Title: Proteins co-immunoprecipitated with SORL1 from human THP-1 monocytic cells compared with an IgG control

SORL1 (sortilin-related receptor 1, also called SorLA) is a sorting receptor that routes cargo between endosomes, the Golgi and the cell surface, and variants in its gene are linked to Alzheimer's disease. Lysates of THP-1 cells, a human acute monocytic leukaemia line used to model myeloid cells such as microglia, were immunoprecipitated with an anti-SORL1 antibody or a non-specific IgG. The captured proteins were identified and quantified by label-free mass spectrometry. Proteins enriched over the IgG control are candidate SORL1 partners, either direct or through a complex.

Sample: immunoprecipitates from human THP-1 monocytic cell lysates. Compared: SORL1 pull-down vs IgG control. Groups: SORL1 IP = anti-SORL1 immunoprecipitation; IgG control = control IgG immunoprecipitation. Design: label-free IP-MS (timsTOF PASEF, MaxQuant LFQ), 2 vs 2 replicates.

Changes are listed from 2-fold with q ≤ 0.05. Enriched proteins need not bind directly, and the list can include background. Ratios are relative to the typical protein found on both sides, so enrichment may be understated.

Of 441 proteins tested, 13 were enriched.

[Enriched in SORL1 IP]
SORL1: 1700×, q=0.005; SUN2: 600×, q=0.009; INF2: 72×, q=0.02; RPA1: 65×, q=0.02; PANK4: 48×, q=0.03; FXR1: 40×, q=0.02; SLC39A10: 39×, q=0.03; FMR1: 34×, q=0.02; HDLBP: 20×, q=0.02; SYNE3: 13×, q=0.03; EIF4G2: 8.6×, q=0.04.

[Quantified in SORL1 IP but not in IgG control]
PSD4: 2/2 replicates; KIF16B: 2/2 replicates.

After SORL1 itself, SUN2 stands out; it and the also enriched nesprin-3 (SYNE3) belong to the LINC complex that links the nuclear envelope to the cytoskeleton. The paralogous RNA-binding proteins FXR1 and FMR1 are both enriched, as is the endosomal kinesin KIF16B, which fits SORL1's role in endosomal trafficking. Enrichment over IgG does not show direct binding, and the very large folds reflect proteins that are barely detected in the control pull-down.